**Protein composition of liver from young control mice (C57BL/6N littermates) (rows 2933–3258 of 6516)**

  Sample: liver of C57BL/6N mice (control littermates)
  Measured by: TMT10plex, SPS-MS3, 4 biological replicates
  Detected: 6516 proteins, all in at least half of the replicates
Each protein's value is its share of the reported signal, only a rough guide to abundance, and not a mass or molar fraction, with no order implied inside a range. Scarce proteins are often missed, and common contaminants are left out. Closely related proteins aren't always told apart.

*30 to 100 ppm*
  Mth938 domain-containing protein (Aamdc) [Q8R0P4]
  Palmitoyl-protein thioesterase ABHD10, mitochondrial (Abhd10) [Q6PE15]
  Lysophosphatidylserine lipase ABHD12 (Abhd12) [Q99LR1]
  Acyl-CoA-binding domain-containing protein 6 (Acbd6) [Q9D061]
  Actin-like protein 6A (Actl6a) [Q9Z2N8]
  Adenosine deaminase (Ada) [P03958]
  Proteasomal ubiquitin receptor ADRM1 (Adrm1) [Q9JKV1]
  Alkyldihydroxyacetonephosphate synthase, peroxisomal (Agps) [Q8C0I1]
  5-aminolevulinate synthase, non-specific, mitochondrial (Alas1) [Q8VC19]
  Delta-1-pyrroline-5-carboxylate synthase (Aldh18a1) [Q9Z110]
  Ankyrin repeat and MYND domain-containing protein 2 (Ankmy2) [Q3TPE9]
  Ankyrin repeat and SAM domain-containing protein 1A (Anks1a) [P59672]
  DCC-interacting protein 13-beta (Appl2) [Q8K3G9]
  AT-rich interactive domain-containing protein 1B (Arid1b) [E9Q4N7]
  PRA1 family protein 3 (Arl6ip5) [Q8R5J9]
  Autophagy-related protein 16-1 (Atg16l1) [Q8C0J2]
  Endoplasmic reticulum transmembrane helix translocase (Atp13a1) [Q9EPE9]
  BCAS3 microtubule associated cell migration factor (Bcas3) [Q8CCN5]
  Branched-chain alpha-ketoacid dehydrogenase kinase (Bckdk) [O55028]
  BCL2/adenovirus E1B 19 kDa protein-interacting protein 3 (Bnip3) [O55003]
  BSD domain-containing protein 1 (Bsdc1) [Q80Y55]
  Bone marrow stromal antigen 2 (Bst2) [Q8R2Q8]
  Transcription factor BTF3 homolog 4 (Btf3l4) [Q9CQH7]
  Complement component C8 alpha chain (C8a) [Q8K182]
  Carbonic anhydrase 1 (Ca1) [P13634]
  Calpain-1 catalytic subunit (Capn1) [O35350]
  Peripheral plasma membrane protein CASK (Cask) [O70589]
  Caskin-2 (Caskin2) [Q8VHK1]
  Caspase-6 (Casp6) [O08738]
  Carbonyl reductase [NADPH] 3 (Cbr3) [Q8K354]
  Cyclin-T1 (Ccnt1) [Q9QWV9]
  Serine/threonine-protein kinase MRCK gamma (Cdc42bpg) [Q80UW5]
  Cdc42 effector protein 1 (Cdc42ep1) [Q91W92]
  Cadherin-5 (Cdh5) [P55284]
  Cyclin-dependent kinase 9 (Cdk9) [Q99J95]
  Cyclin-dependent kinase 4 inhibitor C (Cdkn2c) [Q60772]
  CCAAT/enhancer-binding protein zeta (Cebpz) [P53569]
  Carboxylic ester hydrolase (Ces1b) [D3Z5G7]
  MICOS complex subunit Mic25 (Chchd6) [Q91VN4]
  Chromodomain-helicase-DNA-binding protein 1 (Chd1) [P40201]
  Anamorsin (Ciapin1) [Q8WTY4]
  CDGSH iron-sulfur domain-containing protein 2 (Cisd2) [Q9CQB5]
  Cytidine monophosphate-N-acetylneuraminic acid hydroxylase (Cmah) [Q61419]
  Protein canopy homolog 4 (Cnpy4) [Q8BQ47]
  COP9 signalosome complex subunit 6 (Cops6) [O88545]
  NADPH-dependent 3-demethoxyubiquinone 3-hydroxylase, mitochondrial (Coq7) [P97478]
  Carboxypeptidase N subunit 2 (Cpn2) [Q9DBB9]
  Cleavage and polyadenylation specificity factor subunit 3 (Cpsf3) [Q9QXK7]
  Macrophage colony-stimulating factor 1 receptor (Csf1r) [P09581]
  Casein kinase II subunit alpha' (Csnk2a2) [O54833]
  Transcriptional repressor CTCF (Ctcf) [Q61164]
  RNA polymerase-associated protein CTR9 homolog (Ctr9) [Q62018]
  Lysosomal protective protein (Ctsa) [P16675]
  CTTNBP2 N-terminal-like protein (Cttnbp2nl) [Q99LJ0]
  Cullin-4B (Cul4b) [A2A432]
  Cytoplasmic FMR1-interacting protein 1 (Cyfip1) [Q7TMB8]
  Cytochrome P450 (Cyp2a22) [B2RXZ2]
  Cytochrome P450 2D9 (Cyp2d9) [P11714]
  Cytochrome P450 2J5 (Cyp2j5) [O54749]
  Cytochrome P450 4V2 (Cyp4v2) [Q9DBW0]
  7-alpha-hydroxycholest-4-en-3-one 12-alpha-hydroxylase (Cyp8b1) [O88962]
  CXXC motif containing zinc binding protein (Czib) [Q8BHG2]
  mRNA-decapping enzyme 1A (Dcp1a) [Q91YD3]
  ATP-dependent RNA helicase DDX24 (Ddx24) [Q9ESV0]
  ATP-dependent RNA helicase DDX54 (Ddx54) [Q8K4L0]
  Dehydrogenase/reductase SDR family member 7 (Dhrs7) [Q9CXR1]
  Pre-mRNA-splicing factor ATP-dependent RNA helicase PRP16 (Dhx38) [Q80X98]
  Endoribonuclease Dicer (Dicer1) [Q8R418]
  Disks large homolog 3 (Dlg3) [P70175]
  DnaJ homolog subfamily B member 6 (Dnajb6) [O54946]
  DnaJ homolog subfamily C member 10 (Dnajc10) [Q9DC23]
  DnaJ homolog subfamily C member 28 (Dnajc28) [Q8VCE1]
  DNA (cytosine-5)-methyltransferase 3A (Dnmt3a) [O88508]
  D-aminoacyl-tRNA deacylase 2 (Dtd2) [Q8BHA3]
  Nondiscriminating glutamyl-tRNA synthetase EARS2, mitochondrial (Ears2) [Q9CXJ1]
  Ethylmalonyl-CoA decarboxylase (Echdc1) [Q9D9V3]
  EH domain-binding protein 1 (Ehbp1) [Q69ZW3]
  Eukaryotic translation initiation factor 4E type 2 (Eif4e2) [Q8BMB3]
  Zinc phosphodiesterase ELAC protein 2 (Elac2) [Q80Y81]
  Elongator complex protein 1 (Elp1) [Q7TT37]
  Endoglin (Eng) [Q63961]
  E1A-binding protein p400 (Ep400) [Q8CHI8]
  ESF1 homolog (Esf1) [Q3V1V3]
  Extended synaptotagmin-2 (Esyt2) [Q3TZZ7]
  Exocyst complex component 1 (Exoc1) [Q8R3S6]
  Exocyst complex component 2 (Exoc2) [Q9D4H1]
  Coagulation factor X (F10) [O88947]
  Oxaloacetate tautomerase Fahd2a, mitochondrial (Fahd2a) [Q3TC72]
  Protein FAM234A (Fam234a) [Q8C0Z1]
  FAT atypical cadherin 1 (Fat1) [F2Z4A3]
  FH1/FH2 domain-containing protein 1 (Fhod1) [Q6P9Q4]
  FAD synthase (Flad1) [Q8R123]
  Formin-binding protein 4 (Fnbp4) [Q6ZQ03]
  FYN-binding protein 1 (Fyb1) [O35601]
  Gamma-aminobutyric acid receptor-associated protein-like 1 (Gabarapl1) [Q8R3R8]
  GA-binding protein alpha chain (Gabpa) [Q00422]
  Large ribosomal subunit protein mL64 (Gadd45gip1) [Q9CR59]
  Glutamyl-tRNA(Gln) amidotransferase subunit B, mitochondrial (Gatb) [Q99JT1]
  Guanylate-binding protein 2 (Gbp2) [Q9Z0E6]
  Hexokinase-4 (Gck) [P52792]
  Glutamine--fructose-6-phosphate aminotransferase [isomerizing] 1 (Gfpt1) [P47856]
  Gamma-glutamyl hydrolase (Ggh) [Q9Z0L8]
  PDZ domain-containing protein GIPC1 (Gipc1) [Q9Z0G0]
  Gap junction beta-1 protein (Gjb1) [P28230]
  Glutaredoxin-1 (Glrx) [Q9QUH0]
  G patch domain-containing protein 1 (Gpatch1) [Q9DBM1]
  G patch domain-containing protein 8 (Gpatch8) [A2A6A1]
  Alanine aminotransferase 2 (Gpt2) [Q8BGT5]
  H1 histone family, member X (H1f10) [Q80ZM5]
  Very-long-chain (3R)-3-hydroxyacyl-CoA dehydratase 3 (Hacd3) [Q8K2C9]
  Holocytochrome c-type synthase (Hccs) [P53702]
  Tyrosine-protein kinase HCK (Hck) [P08103]
  Histone deacetylase 1 (Hdac1) [O09106]
  Hepatocyte nuclear factor 1-alpha (Hnf1a) [P22361]
  Homer protein homolog 1 (Homer1) [Q9Z2Y3]
  Protein Hook homolog 2 (Hook2) [Q7TMK6]
  Histone PARylation factor 1 (Hpf1) [Q8CFE2]
  HCLS1-binding protein 3 (Hs1bp3) [Q3TC93]
  17-beta-hydroxysteroid dehydrogenase type 6 (Hsd17b6) [Q9R092]
  Heat shock 70 kDa protein 14 (Hspa14) [Q99M31]
  Heat shock-related 70 kDa protein 2 (Hspa2) [P17156]
  Insulin-like growth factor-binding protein 2 (Igfbp2) [P47877]
  Immunoglobulin heavy constant gamma 2B (Ighg2b) [P01867]
  Inhibitor of nuclear factor kappa-B kinase-interacting protein (Ikbip) [Q9DBZ1]
  Integrator complex subunit 12 (Ints12) [Q9D168]
  Immunity-related GTPase family Q protein (Irgq) [Q8VIM9]
  Insulin receptor substrate 1 (Irs1) [P35569]
  Iron-sulfur cluster assembly 1 homolog, mitochondrial (Isca1) [Q9D924]
  Integrin beta-2 (Itgb2) [P11835]
  Inositol 1,4,5-trisphosphate-gated calcium channel ITPR2 (Itpr2) [Q9Z329]
  Protein IWS1 homolog (Iws1) [Q8C1D8]
  Bifunctional arginine demethylase and lysyl-hydroxylase JMJD6 (Jmjd6) [Q9ERI5]
  KN motif and ankyrin repeat domain-containing protein 3 (Kank3) [Q9Z1P7]
  Importin subunit alpha-3 (Kpna4) [O35343]
  GTPase KRas (Kras) [P32883]
  Protein KTI12 homolog (Kti12) [Q9D1R2]
  Lysocardiolipin acyltransferase 1 (Lclat1) [Q3UN02]
  Lipid droplet-associated hydrolase (Ldah) [Q8BVA5]
  LRAT domain containing 1 (Lratd2) [D3YXJ5]
  Lymphocyte-specific protein 1 (Lsp1) [P19973]
  Leucine zipper transcription factor-like protein 1 (Lztfl1) [Q9JHQ5]
  Core histone macro-H2A.2 (Macroh2a2) [Q8CCK0]
  Beta-mannosidase (Manba) [Q8K2I4]
  Dual specificity mitogen-activated protein kinase kinase 4 (Map2k4) [P47809]
  Mitogen-activated protein kinase 14 (Mapk14) [P47811]
  Microtubule-associated protein RP/EB family member 3 (Mapre3) [Q6PER3]
  Serine/threonine-protein kinase MARK2 (Mark2) [Q05512]
  Methyl-CpG-binding domain protein 2 (Mbd2) [Q9Z2E1]
  Muscleblind-like protein 1 (Mbnl1) [Q9JKP5]
  Cell surface glycoprotein MUC18 (Mcam) [Q8R2Y2]
  Mutated in colorectal cancers (Mcc) [G3UW40]
  Induced myeloid leukemia cell differentiation protein Mcl-1 homolog (Mcl1) [P97287]
  DNA replication licensing factor MCM5 (Mcm5) [P49718]
  MAPK regulated corepressor interacting protein 2 (Mcrip2) [Q9CQB2]
  NADP-dependent malic enzyme (Me1) [P06801]
  Mortality factor 4-like protein 1 (Morf4l1) [P60762]
  M-phase phosphoprotein 6 (Mphosph6) [Q9D1Q1]
  MAGUK p55 subfamily member 7 (Mpp7) [Q8BVD5]
  Double-strand break repair protein MRE11 (Mre11) [Q61216]
  Large ribosomal subunit protein uL14m (Mrpl14) [Q9D1I6]
  Large ribosomal subunit protein mL42 (Mrpl42) [Q9CPV3]
  Methionine-R-sulfoxide reductase B2, mitochondrial (Msrb2) [Q78J03]
  Metastasis-associated protein MTA1 (Mta1) [Q8K4B0]
  Translation initiation factor IF-3, mitochondrial (Mtif3) [Q9CZD5]
  Phosphatidylinositol-3-phosphate phosphatase MTMR1 (Mtmr1) [Q9Z2C4]
  Mevalonate kinase (Mvk) [Q9R008]
  Myosin regulatory light polypeptide 9 (Myl9) [Q9CQ19]
  NGFI-A-binding protein 1 (Nab1) [Q61122]
  Nck-associated protein 1 (Nckap1) [P28660]
  Nicastrin (Ncstn) [P57716]
  NADH dehydrogenase [ubiquinone] 1 beta subcomplex subunit 6 (Ndufb6) [Q3UIU2]
  Nuclear factor NF-kappa-B p105 subunit (Nfkb1) [P25799]
  MKI67 FHA domain-interacting nucleolar phosphoprotein (Nifk) [Q91VE6]
  Nischarin (Nisch) [Q80TM9]
  Nucleoside diphosphate kinase 3 (Nme3) [Q9WV85]
  Glycylpeptide N-tetradecanoyltransferase 2 (Nmt2) [O70311]
  NudC domain-containing protein 1 (Nudcd1) [Q6PIP5]
  Acyl-coenzyme A diphosphatase NUDT19 (Nudt19) [P11930]
  Nucleoporin 205 (Nup205) [A0A0J9YUD5]
  Nucleoporin NUP35 (Nup35) [Q8R4R6]
  UDP-N-acetylglucosamine--peptide N-acetylglucosaminyltransferase 110 kDa subunit (Ogt) [Q8CGY8]
  Oxysterol-binding protein-related protein 1 (Osbpl1a) [Q91XL9]
  Mitochondrial import inner membrane translocase subunit TIM16 (Pam16) [Q9CQV1]
  Partitioning defective 6 homolog beta (Pard6b) [Q9JK83]
  Protein mono-ADP-ribosyltransferase PARP4 (Parp4) [E9PYK3]
  PRKC apoptosis WT1 regulator protein (Pawr) [Q925B0]
  Phosphoenolpyruvate carboxykinase [GTP], mitochondrial (Pck2) [Q8BH04]
  Phosducin-like protein (Pdcl) [Q9DBX2]
  Inactive tyrosine-protein kinase PEAK1 (Peak1) [Q69Z38]
  Xaa-Pro dipeptidase (Pepd) [Q11136]
  Peroxisomal ATPase PEX6 (Pex6) [Q99LC9]
  Phosphatidylinositol 3-kinase catalytic subunit type 3 (Pik3c3) [Q6PF93]
  Putative phospholipase B-like 2 (Plbd2) [Q3TCN2]
  1-phosphatidylinositol 4,5-bisphosphate phosphodiesterase beta-1 (Plcb1) [Q9Z1B3]
  DNA-directed RNA polymerase II subunit RPB3 (Polr2c) [P97760]
  Serum paraoxonase/arylesterase 2 (Pon2) [Q62086]
  Protein phosphatase Mn(2+)-dependent 1K (Ppm1k) [Q8BXN7]
  Serine/threonine-protein phosphatase PP1-alpha catalytic subunit (Ppp1ca) [P62137]
  Neurabin-2 (Ppp1r9b) [Q6R891]
  5'-AMP-activated protein kinase catalytic subunit alpha-1 (Prkaa1) [Q5EG47]
  cAMP-dependent protein kinase catalytic subunit alpha (Prkaca) [P05132]
  Protein kinase C delta type (Prkcd) [P28867]
  Vitamin K-dependent protein C (Proc) [P33587]
  Proteasome subunit beta type-2 (Psmb2) [Q9R1P3]
  Proteasome subunit beta type-6 (Psmb6) [Q60692]
  26S proteasome non-ATPase regulatory subunit 10 (Psmd10) [Q9Z2X2]
  PSME3-interacting protein (Psme3ip1) [Q91WE2]
  Splicing factor C9orf78 homolog (Q3TQI7)
  Uncharacterized protein C1orf198 homolog (Q8C3W1)
  Uncharacterized protein C11orf98 homolog (Q9D937)
  Helicase ARIP4 (Rad54l2) [Q99NG0]
  Ras-related protein Ral-A (Rala) [P63321]
  Ras-related protein Ral-B (Ralb) [Q9JIW9]
  Probable arginine--tRNA ligase, mitochondrial (Rars2) [Q3U186]
  Serine hydrolase RBBP9 (Rbbp9) [O88851]
  RNA binding protein fox-1 homolog 2 (Rbfox2) [Q8BP71]
  Probable RNA-binding protein 19 (Rbm19) [Q8R3C6]
  RNA-binding protein 33 (Rbm33) [Q9CXK9]
  RNA-binding protein 42 (Rbm42) [Q91V81]
  Rabenosyn-5 (Rbsn) [Q80Y56]
  CapZ-interacting protein (Rcsd1) [Q3UZA1]
  Proto-oncogene c-Rel (Rel) [P15307]
  Transcription factor p65 (Rela) [Q04207]
  All-trans-retinol 13,14-reductase (Retsat) [Q64FW2]
  Replication factor C subunit 1 (Rfc1) [P35601]
  Regulator of G-protein signaling 10 (Rgs10) [Q9CQE5]
  Ribosomal oxygenase 1 (Riox1) [Q9JJF3]
  Ribonuclease 4 (Rnase4) [Q9JJH1]
  Ribonuclease H2 subunit B (Rnaseh2b) [Q80ZV0]
  Ring finger protein 113A2 (Rnf113a2) [Q14B01]
  RING finger protein 214 (Rnf214) [Q8BFU3]
  Large ribosomal subunit protein eL39 (Rpl39) [P62892]
  Ribosomal protein S6 kinase alpha-1 (Rps6ka1) [P18653]
  RUS family member 1 (Rusf1) [Q91W34]
  Sterile alpha motif domain-containing protein 9-like (Samd9l) [Q69Z37]
  SAP30-binding protein (Sap30bp) [Q02614]
  SCY1-like protein 2 (Scyl2) [Q8CFE4]
  Succinate dehydrogenase assembly factor 3, mitochondrial (Sdhaf3) [Q8BQU3]
  Signal peptidase complex catalytic subunit SEC11A (Sec11a) [Q9R0P6]
  Selenocysteine insertion sequence-binding protein 2-like (Secisbp2l) [Q6A098]
  Septin-4 (Septin4) [P28661]
  Serine (or cysteine) peptidase inhibitor, clade A, member 3K (Serpina3k) [A0A0R4J0I1]
  Heparin cofactor 2 (Serpind1) [P49182]
  Glia-derived nexin (Serpine2) [Q07235]
  Splicing factor 3B subunit 4 (Sf3b4) [Q8QZY9]
  Splicing factor, suppressor of white-apricot homolog (Sfswap) [Q3USH5]
  Sideroflexin-3 (Sfxn3) [Q91V61]
  Serine/threonine-protein kinase Sgk2 (Sgk2) [Q9QZS5]
  Sphingosine-1-phosphate lyase 1 (Sgpl1) [Q8R0X7]
  SH3 domain-binding protein 1 (Sh3bp1) [P55194]
  Signal-induced proliferation-associated protein 1 (Sipa1) [P46062]
  NAD-dependent protein deacetylase sirtuin-3 (Sirt3) [Q8R104]
  Solute carrier family 38 member 10 (Slc38a10) [Q5I012]
  Small acidic protein (Smap) [Q9R0P4]
  Synaptosomal-associated protein 23 (Snap23) [O09044]
  Sorting nexin-18 (Snx18) [Q91ZR2]
  Sorting nexin-21 (Snx21) [Q3UR97]
  Signal peptidase complex subunit 2 (Spcs2) [Q9CYN2]
  Cytospin-B (Specc1) [Q5SXY1]
  Spindlin-1 (Spin1) [Q61142]
  Sequestosome-1 (Sqstm1) [Q64337]
  S1 RNA-binding domain-containing protein 1 (Srbd1) [Q497V5]
  Signal recognition particle 19 kDa protein (Srp19) [Q9D7A6]
  Translocon-associated protein subunit delta (Ssr4) [Q62186]
  StAR-related lipid transfer protein 5 (Stard5) [Q9EPQ7]
  STING ER exit protein (Steep1) [Q8VDP2]
  Serine/threonine-protein kinase 10 (Stk10) [O55098]
  Serine/threonine-protein kinase 26 (Stk26) [Q99JT2]
  Serine/threonine-protein kinase 4 (Stk4) [Q9JI11]
  Inactive C-alpha-formylglycine-generating enzyme 2 (Sumf2) [Q8BPG6]
  Serine/threonine-protein kinase TAO1 (Taok1) [Q5F2E8]
  RISC-loading complex subunit TARBP2 (Tarbp2) [P97473]
  Threonine--tRNA ligase 2, cytoplasmic (Tars3) [Q8BLY2]
  TBC1 domain family member 2B (Tbc1d2b) [Q3U0J8]
  Tubulin-specific chaperone C (Tbcc) [Q8VCN9]
  F-box-like/WD repeat-containing protein TBL1X (Tbl1x/Tbl1xr1) [Q9QXE7]
  Transcription elongation factor A protein-like 5 (Tceal5/Tceal3) [Q8CCT4]
  Tudor domain-containing protein 3 (Tdrd3) [Q91W18]
  Tudor domain-containing protein 7 (Tdrd7) [Q8K1H1]
  Tudor and KH domain-containing protein (Tdrkh) [Q80VL1]
  Acyl-coenzyme A thioesterase THEM4 (Them4) [Q3UUI3]
  tRNA (guanine(6)-N(2))-methyltransferase THUMP3 (Thumpd3) [P97770]
  Thymocyte nuclear protein 1 (Thyn1) [Q91YJ3]
  Mitochondrial import inner membrane translocase subunit Tim17-B (Timm17b) [Q9Z0V7]
  Mitochondrial import inner membrane translocase subunit Tim23 (Timm23) [Q9WTQ8]
  Trimethyllysine dioxygenase, mitochondrial (Tmlhe) [Q91ZE0]
  Protein O-mannosyl-transferase TMTC3 (Tmtc3) [Q8BRH0]
  Tensin-2 (Tns2) [Q8CGB6]
  Torsin-1A (Tor1a) [Q9ER39]
  TP53-binding protein 1 (Tp53bp1) [P70399]
  Tumor protein D53 (Tpd52l1) [O54818]
  Protein-tyrosine sulfotransferase 1 (Tpst1) [O70281]
  TRAF-type zinc finger domain-containing protein 1 (Trafd1) [Q3UDK1]
  Trafficking protein particle complex subunit 12 (Trappc12) [Q8K2L8]
  Tripartite motif-containing protein 14 (Trim14) [Q8BVW3]
  Telomerase RNA component interacting RNase (Trir) [Q9D735]
  Multifunctional methyltransferase subunit TRM112-like protein (Trmt112) [Q9DCG9]
  Hamartin (Tsc1) [Q9EP53]
  Tetratricopeptide repeat protein 4 (Ttc4) [Q8R3H9]
  Ubiquitin-like modifier-activating enzyme 6 (Uba6) [Q8C7R4]
  Ubiquitin conjugation factor E4 A (Ube4a) [E9Q735]
  Ubiquitin-like domain-containing CTD phosphatase 1 (Ublcp1) [Q8BGR9]
  UBX domain-containing protein 7 (Ubxn7) [Q6P5G6]
  Cytochrome b-c1 complex subunit 9 (Uqcr10) [Q8R1I1]
  Valine--tRNA ligase, mitochondrial (Vars2) [Q3U2A8]
  Villin-like protein (Vill) [Q91YD6]
  Vacuolar protein sorting-associated protein 16 homolog (Vps16) [Q920Q4]
  Vacuolar protein sorting-associated protein 26A (Vps26a) [P40336]
  Vacuolar protein sorting-associated protein 33A (Vps33a) [Q9D2N9]
  Vacuolar protein sorting-associated protein 37A (Vps37a) [Q8CHS8]
  Serine/threonine-protein kinase VRK1 (Vrk1) [Q80X41]
  WW domain-binding protein 2 (Wbp2) [P97765]
  WD repeat-containing protein 26 (Wdr26) [Q8C6G8]
  WD repeat-containing protein 37 (Wdr37) [Q8CBE3]
  WD repeat-containing protein 43 (Wdr43) [Q6ZQL4]
  WD repeat-containing protein 48 (Wdr48) [Q8BH57]
  ATPase WRNIP1 (Wrnip1) [Q91XU0]
  NEDD4-like E3 ubiquitin-protein ligase WWP1 (Wwp1) [Q8BZZ3]
  NEDD4-like E3 ubiquitin-protein ligase WWP2 (Wwp2) [Q9DBH0]
  Z-DNA-binding protein 1 (Zbp1) [Q9QY24]
  Zinc finger CCCH domain-containing protein 13 (Zc3h13) [E9Q784]
  Zinc finger CCHC domain-containing protein 8 (Zcchc8) [Q9CYA6]
  Zinc fingers and homeoboxes protein 1 (Zhx1) [P70121]
  BUB3-interacting and GLEBS motif-containing protein ZNF207 (Znf207) [Q9JMD0]
  Zinc finger protein 385A (Znf385a) [Q8VD12]
  NFX1-type zinc finger-containing protein 1 (Znfx1) [Q8R151]